Candida albicans Phosphoserine aminotransferase (SER1) [Q59P52]

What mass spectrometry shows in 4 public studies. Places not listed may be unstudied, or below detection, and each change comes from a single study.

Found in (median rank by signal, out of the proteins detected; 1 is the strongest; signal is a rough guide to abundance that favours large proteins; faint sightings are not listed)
cultured cells | #360 of 3600 (3 studies, 350 to 490)
bone marrow-derived macrophages (Mus musculus with Candida albicans) | #1600 of 9300 (1 study)

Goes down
Spider medium vs YNB minimal medium [Candida albicans SC5314 cells]: 1.7× (n=4)